**Caenorhabditis elegans gfi-2 (ANK_REP_REGION domain-containing protein)**

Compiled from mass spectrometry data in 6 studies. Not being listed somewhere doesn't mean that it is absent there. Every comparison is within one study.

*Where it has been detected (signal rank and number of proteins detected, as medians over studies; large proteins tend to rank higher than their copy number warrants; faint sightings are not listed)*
  whole organism [no. 2600 of 5300 (1 study)]
  young adult [no. 2600 of 5400 (1 study)]
  whole animal [no. 4100 of 6000 (1 study)]

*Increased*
  ufd-3 mutant vs wild type [whole Caenorhabditis elegans worms]: 1.9-fold (n=3)
  200 µg/mL silica nanoparticles vs water mock control [whole 4-day-old adult Caenorhabditis elegans EG1285 unc-47p::GFP GABAergic reporter worms]: 1.6-fold (n=6)
  metformin (100 mM) vs untreated, in wild-type worms [whole wild-type Caenorhabditis elegans worms grown on E. coli]: 1.6-fold (n=3)

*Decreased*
  daf-2(e1370) vs wild type, both at day 15 of adulthood [whole adult C. elegans worms]: 6.6-fold (n=4)